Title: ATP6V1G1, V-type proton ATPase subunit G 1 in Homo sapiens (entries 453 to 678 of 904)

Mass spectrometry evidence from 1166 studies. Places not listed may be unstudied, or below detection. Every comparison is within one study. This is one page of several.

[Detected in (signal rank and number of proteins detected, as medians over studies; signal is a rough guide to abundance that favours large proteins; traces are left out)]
* olfactory bulb; no. 1600 of 3000 (2 studies, 990 to 2300)
* AsPC-1 cells; no. 1700 of 3200 (2 studies, 1600 to 1800)
* Calu-3 cells; no. 2600 of 7400 (2 studies, 1900 to 3300)
* NIH:OVCAR-3 cells; no. 2100 of 4900 (1 study)
* iPSC-derived myoblasts; no. 2300 of 5700 (1 study)
* CHME3 cells; no. 1800 of 3800 (1 study)
* Caco-2 cells; no. 2100 of 4900 (6 studies, 460 to 2900)
* intestinal epithelial cell monolayers; no. 2200 of 5500 (1 study)
* KG-1 cells; no. 2300 of 6000 (1 study)
* chronic lymphocytic leukemia cells; no. 1900 of 4000 (2 studies, 1600 to 2200)
* LUHMES cells; no. 2100 of 4700 (2 studies, 1800 to 2400)
* exocrine pancreas parenchyma; no. 2300 of 5900 (1 study)
* UPMM2 cells; no. 1700 of 3000 (1 study)
* metastatic tumor; no. 1400 of 2100 (1 study)
* SEM cells; no. 2700 of 8100 (1 study)
* brain microvascular endothelial cells; no. 2100 of 4900 (5 studies, 1300 to 2300)
* iPS cells; no. 1900 of 3800 (4 studies, 1700 to 2000)
* DKFZ-BT66 cells; no. 2300 of 5700 (1 study)
* NT2-D1 cells; no. 2100 of 4800 (1 study)
* cerebral cortex; no. 2300 of 5500 (4 studies, 1800 to 3900)
* OV231 cells; no. 2600 of 7200 (1 study)
* placental villi (Homo sapiens with Zika virus); no. 1700 of 3200 (1 study)
* colon mucosa; no. 2000 of 4200 (3 studies, 1900 to 2200)
* frontal cortex; no. 1900 of 3700 (5 studies, 480 to 2400)
* MIA PaCa-2 cells; no. 2200 of 5200 (9 studies, middle half 1300 to 2700)
* placental villi; no. 1700 of 3200 (1 study)
* HEK293A cells; no. 2000 of 4400 (1 study)
* intracellular in epithelial cells (Pseudomonas aeruginosa with Homo sapiens); no. 2000 of 4200 (1 study)
* craniopharyngioma; no. 2200 of 5300 (1 study)
* right atrium; no. 2200 of 5200 (2 studies, 1900 to 2500)
* 2102Ep cells; no. 1800 of 3200 (1 study)
* HEL92.1.7 cells; no. 2400 of 5800 (1 study)
* HPDE cells; no. 1600 of 2500 (1 study)
* SCC-25 cells; no. 1800 of 3300 (1 study)
* embryoid bodies; no. 2600 of 7200 (1 study)
* neural stem cell spheroids; no. 1600 of 2600 (1 study)
* peripheral blood mononuclear cells; no. 2400 of 5900 (3 studies, 800 to 3400)
* HPB-ALL cells; no. 1800 of 3200 (1 study)
* H1792 cells; no. 1700 of 2900 (1 study)
* Ishikawa cells; no. 2600 of 6800 (1 study)
* dental plaque (microbial community with Homo sapiens); no. 1600 of 2500 (1 study)
* SU.86.86 cells; no. 2800 of 7900 (1 study)
* iris; no. 1700 of 2800 (1 study)
* pericytes; no. 2500 of 6500 (1 study)
* P12-ICHIKAWA cells; no. 1800 of 3300 (1 study)
* coronary artery smooth muscle cells; no. 2000 of 3800 (1 study)
* pleura; no. 2400 of 5500 (1 study)
* skull bone marrow; no. 2100 of 4300 (1 study)
* A549-ACE2 cells (Homo sapiens with Severe acute respiratory syndrome-related coronavirus); no. 2400 of 5700 (1 study)
* brainstem; no. 2000 of 4000 (1 study)
* KM12L4a cells; no. 2400 of 5600 (1 study)
* CD8+ T cells; no. 1700 of 2900 (1 study)
* retina; no. 2000 of 4100 (2 studies, 640 to 3500)
* ascending colon; no. 1500 of 2300 (1 study)
* UPMM3 cells; no. 1800 of 3200 (1 study)
* H1688 cells; no. 1500 of 2200 (1 study)
* NB1 cells; no. 2900 of 8300 (2 studies, 2400 to 3500)
* OMM2.3 cells; no. 1800 of 3300 (1 study)
* A549 cells (Homo sapiens with Influenza A virus); no. 2700 of 7100 (4 studies, 1400 to 4100)
* adipose tissue mast cells; no. 1800 of 3000 (1 study)
* monocytes (Homo sapiens with Zika virus); no. 1700 of 2800 (1 study)
* MOLT-16 cells; no. 1900 of 3400 (1 study)
* pancreas; no. 2000 of 3600 (6 studies, 1100 to 2500)
* CCRF-CEM cells; no. 2000 of 3600 (1 study)
* colorectal tumor; no. 2300 of 5100 (4 studies, 1900 to 2500)
* memory T cells; no. 2400 of 5500 (1 study)
* H1944 cells; no. 1700 of 2700 (1 study)
* NB4 cells; no. 2300 of 4900 (2 studies, 2100 to 2600)
* iPSC-derived cortical neurons; no. 2400 of 5500 (2 studies, 1700 to 3200)
* skin mast cells; no. 1800 of 2900 (1 study)
* NCI-H2030 cells; no. 2500 of 5600 (2 studies, 1700 to 3200)
* cortical organoids; no. 2300 of 4900 (1 study)
* HSMM-C3 cells; no. 2100 of 4100 (1 study)
* GSC456 glioblastoma stem cells; no. 2800 of 7000 (1 study)
* adipocytes; no. 2000 of 3700 (2 studies, 1400 to 2600)
* olfactory mucosa; no. 1900 of 3300 (1 study)
* heart; no. 2200 of 4300 (2 studies, 1900 to 2500)
* CD4+ CAR-T cells; no. 2400 of 5100 (1 study)
* RMG-1 cells; no. 1700 of 2500 (1 study)
* pancreatic stellate cells; no. 1700 of 2600 (2 studies, 520 to 2900)
* CD34+ bone marrow cells; no. 2100 of 4100 (1 study)
* cardiac organoids; no. 2400 of 5200 (2 studies, 2200 to 2600)
* prefrontal cortex; no. 3100 of 8500 (1 study)
* ReN-derived astrocytes; no. 1600 of 2300 (1 study)
* mammary xenograft tumor (Homo sapiens with Mus musculus); no. 3000 of 8100 (1 study)
* hepatocytes; no. 2200 of 4300 (6 studies, 1500 to 3500)
* pancreatic stroma; no. 2500 of 5300 (1 study)
* cartilage chondrocytes; no. 1900 of 3100 (1 study)
* tumor; no. 2700 of 6200 (1 study)
* cerebellum; no. 1800 of 2900 (1 study)
* pancreatic neuroendocrine neoplasm; no. 2900 of 7000 (1 study)
* astrocytes; no. 2400 of 4800 (2 studies, 1300 to 3500)
* bronchial epithelial cells; no. 2300 of 4600 (2 studies, 1700 to 3000)
* AGS cells; no. 2500 of 5300 (3 studies, 1900 to 3100)
* naive T cells; no. 2500 of 5400 (1 study)
* Hs 578T cells; no. 2600 of 5600 (2 studies, 2400 to 2800)
* N/TERT-1 keratinocytes; no. 2900 of 6900 (1 study)
* LOUCY cells; no. 2100 of 3600 (1 study)
* UT-7 cells; no. 2700 of 5900 (1 study)
* iPSC-derived astrocytes (Homo sapiens with JC polyomavirus); no. 3000 of 7600 (1 study)
* LS180 cells; no. 3700 of 11000 (1 study)
* SK-N-SH cells (Homo sapiens with West Nile virus); no. 2000 of 3200 (1 study)
* DU145 cells; no. 2800 of 6200 (2 studies, 2600 to 3000)
* patient-derived tumoroids; no. 2900 of 6600 (1 study)
* MOLT-4 cells; no. 2600 of 5600 (2 studies, 2400 to 2900)
* HPAC cells; no. 2800 of 6100 (1 study)
* pelvis bone marrow; no. 2600 of 5500 (1 study)
* colon submucosa/wall; no. 1900 of 3000 (1 study)
* A431/CCKBR cells; no. 2100 of 3500 (1 study)
* Caco-2 cells (Homo sapiens with Severe acute respiratory syndrome coronavirus 2); no. 2500 of 5100 (4 studies, 1600 to 3000)
* PNT1A cells; no. 2600 of 5300 (1 study)
* kidney tubular epithelial cells; no. 3400 of 9200 (1 study)
* colon; no. 2700 of 5800 (2 studies, 2100 to 3300)
* iPSC-derived retinal pigment epithelium; no. 3100 of 7600 (1 study)
* CD4+CCR6+ T cells; no. 2500 of 5000 (1 study)
* 293T cells; no. 2600 of 5400 (2 studies, 1400 to 3900)
* PEER cells; no. 2100 of 3400 (1 study)
* SK-N-BE(2) cells (Homo sapiens with Human alphaherpesvirus 3); no. 2700 of 5600 (1 study)
* meninges; no. 2000 of 3100 (1 study)
* SD-1 cells; no. 2700 of 5700 (1 study)
* IGROV1 cells; no. 2600 of 5200 (1 study)
* HLE-B3 cells; no. 2500 of 4600 (1 study)
* GP2d cells; no. 2900 of 6200 (1 study)
* SK-N-SH cells (Homo sapiens with Japanese encephalitis virus); no. 2100 of 3200 (1 study)
* NCI-H23 cells; no. 2800 of 6100 (2 studies, 1700 to 4000)
* lentoid bodies; no. 3400 of 8700 (1 study)
* LM3 cells; no. 2700 of 5300 (1 study)
* SK-N-SH cells; no. 2100 of 3300 (1 study)
* GAMG cells; no. 3100 of 7000 (2 studies, 2100 to 4100)
* HSB-2 cells; no. 2100 of 3300 (1 study)
* RS4;11 cells; no. 2800 of 5800 (1 study)
* 3D bone model; no. 2200 of 3300 (1 study)
* MEL202 R625G-DEG cells; no. 3300 of 7900 (1 study)
* OE33 cells; no. 2500 of 4600 (2 studies, 1600 to 3400)
* temporal lobe; no. 2300 of 3800 (1 study)
* N/TERT keratinocytes; no. 2600 of 4700 (1 study)
* HaCaT cells; no. 2600 of 4900 (6 studies, 970 to 3100)
* HK-2 cells (Homo sapiens with Severe acute respiratory syndrome coronavirus 2); no. 2500 of 4300 (1 study)
* DKFZ-BT40 cells; no. 2800 of 5600 (1 study)
* SK-OV-3 cells; no. 2600 of 4900 (2 studies, 2400 to 2900)
* UM-UC-3 cells; no. 2700 of 5200 (1 study)
* PSN1 cells; no. 3600 of 8900 (1 study)
* Capan-2 cells; no. 2700 of 4900 (1 study)
* OV81.2 cells; no. 3200 of 7200 (1 study)
* urinary bladder; no. 2600 of 4600 (1 study)
* iPSC-derived neuronal cells; no. 3400 of 7600 (1 study)
* dermal microvascular endothelial cells; no. 3200 of 6700 (2 studies, 1900 to 4400)
* RH36 cells; no. 2500 of 4300 (1 study)
* premotor cortex; no. 2400 of 3700 (1 study)
* JSQ-3 cells; no. 2200 of 3300 (1 study)
* iPSC-derived neural cells; no. 3600 of 8300 (1 study)
* induced neurons; no. 3400 of 7600 (3 studies, 1200 to 4000)
* Huh7 cells (Homo sapiens with Severe acute respiratory syndrome coronavirus 2); no. 3000 of 5900 (2 studies, 2000 to 4000)
* fibroblasts (Homo sapiens with human cytomegalovirus); no. 3200 of 6600 (1 study)
* SQ20B cells; no. 2300 of 3200 (1 study)
* prostate cancer organoids; no. 3400 of 7100 (1 study)
* iPSC-derived cardiac cells; no. 3300 of 6800 (1 study)
* interventricular septum; no. 2900 of 5400 (1 study)
* HaCaT cells (Homo sapiens with Human alphaherpesvirus 1); no. 3000 of 5800 (1 study)
* SK-N-SH cells (Homo sapiens with Severe acute respiratory syndrome coronavirus 2); no. 2700 of 4600 (1 study)
* Huh7 cells (Homo sapiens with SARS coronavirus); no. 3200 of 6500 (1 study)
* ABC-1 cells; no. 2300 of 3300 (1 study)
* acute myeloid leukemia cells; no. 2600 of 4300 (1 study)
* urothelial tumoroids; no. 2500 of 3800 (1 study)
* SKOV3-IP1 cells; no. 3200 of 6300 (1 study)
* urothelial tumor cells; no. 2500 of 3700 (1 study)
* Merkel cell carcinoma xenograft tumor (Homo sapiens with Mus musculus); no. 4200 of 11000 (1 study)
* T-ALL cells; no. 3500 of 7500 (1 study)
* LGG275 astrocytoma cells; no. 3000 of 5300 (1 study)
* KURAMOCHI cells; no. 2900 of 5100 (1 study)
* A549 cells (Homo sapiens with Simian adenovirus Y25 with Severe acute respiratory syndrome coronavirus 2); no. 3300 of 6400 (1 study)
* bronchial epithelial cells (Homo sapiens with Severe acute respiratory syndrome-related coronavirus); no. 3000 of 5400 (1 study)
* Huh7 cells (Homo sapiens with MERS coronavirus); no. 3400 of 6900 (1 study)
* vertebra bone marrow; no. 3000 of 5400 (1 study)
* OKF6/TERT1 cells; no. 2700 of 4100 (1 study)
* HPAF-II cells; no. 2900 of 4900 (1 study)
* MUTZ-3 cells; no. 2700 of 4200 (1 study)
* pluripotent stem cell-derived neurons; no. 2700 of 4100 (1 study)
* KYSE-270 cells; no. 3800 of 8300 (1 study)
* synovial membrane; no. 3500 of 7000 (1 study)
* NCI-H292 cells; no. 3300 of 6000 (1 study)
* bronchial epithelial cells (Homo sapiens with Severe acute respiratory syndrome coronavirus 2); no. 3100 of 5400 (1 study)
* MKL-1 cells (Homo sapiens with Merkel cell polyomavirus); no. 2600 of 3900 (1 study)
* A549-hACE2 cells (Homo sapiens with Severe acute respiratory syndrome coronavirus 2); no. 3500 of 6700 (1 study)
* hESC-derived organoids; no. 3600 of 7200 (1 study)
* THP-1 macrophages (Homo sapiens with Vaccinia virus); no. 3600 of 7200 (1 study)
* Calu-3 cells (Homo sapiens with Severe acute respiratory syndrome coronavirus 2); no. 3700 of 7400 (3 studies, 1700 to 4900)
* gastric cancer cell lines; no. 3700 of 7500 (1 study)
* A549-hACE2 cells; no. 3600 of 6700 (1 study)
* tumor pericytes; no. 3300 of 5600 (1 study)
* NALM-6 cells; no. 3900 of 8100 (1 study)
* limbal epithelial stem cells; no. 2800 of 4100 (1 study)
* NCI-H1568 cells; no. 3700 of 7200 (1 study)
* stem cell-derived cardiomyocyte aggregates; no. 2800 of 4000 (1 study)
* WaGa cells (Homo sapiens with Merkel cell polyomavirus); no. 2800 of 4200 (1 study)
* ES-2 cells; no. 3100 of 4800 (1 study)
* 293T cells (Homo sapiens with Severe acute respiratory syndrome coronavirus 2); no. 3900 of 7600 (1 study)
* TEX cells; no. 3700 of 6800 (1 study)
* SW1463 cells; no. 4200 of 8600 (1 study)
* astrocytes (Homo sapiens with Severe acute respiratory syndrome coronavirus 2); no. 3400 of 5600 (1 study)
* bladder cancer cell lines; no. 3200 of 4900 (1 study)
* HFFF-TERT fibroblasts; no. 3800 of 6900 (2 studies, 3400 to 4300)
* BT-20 cells; no. 3600 of 6000 (2 studies, 1900 to 5300)
* HFFF-TERT fibroblasts (Homo sapiens with human cytomegalovirus); no. 4000 of 7300 (1 study)
* HFFF-TERT fibroblasts (Homo sapiens with Vaccinia virus); no. 3900 of 6900 (2 studies, 3600 to 4300)
* astrocytes (Homo sapiens with Human immunodeficiency virus 1 with Severe acute respiratory syndrome coronavirus 2); no. 3600 of 5600 (1 study)
* A-498 cells; no. 4100 of 7400 (1 study)
* mesangial cells; no. 4000 of 6800 (1 study)
* JeKo-1 cells; no. 3700 of 5500 (1 study)
* thoracic aorta; no. 4100 of 6800 (1 study)
* SNU-C5 cells (Homo sapiens with Escherichia coli); no. 4800 of 9100 (1 study)
* metastatic pancreatic ductal adenocarcinoma tumor; no. 4200 of 7000 (1 study)
* 1321N1 cells; no. 5200 of 11000 (1 study)
* PEO1 cells; no. 4000 of 6300 (1 study)
* Ewing sarcoma xenograft tumors (Homo sapiens with Mus musculus); no. 3700 of 5600 (1 study)
* SNU-C5 cells; no. 4500 of 8000 (1 study)
* OECM-1 cells; no. 4200 of 6700 (1 study)
* SNU-423 cells; no. 4200 of 6600 (1 study)
* ovarian clear cell carcinoma cells; no. 4100 of 6100 (1 study)
* embryonic stem cells; no. 4500 of 7200 (5 studies, 760 to 4600)
* 1BR3-hTERT cells; no. 4700 of 7400 (1 study)
* NCI-H929 cells; no. 5200 of 8500 (1 study)
* Hep3B2.1-7 cells; no. 4600 of 6600 (1 study)
* fibroblasts (Homo sapiens with Murine respirovirus); no. 4800 of 7300 (1 study)
* HFFF-TERT fibroblasts (Homo sapiens with Human betaherpesvirus 5); no. 5000 of 7800 (1 study)
* SW1990 cells; no. 4800 of 7000 (1 study)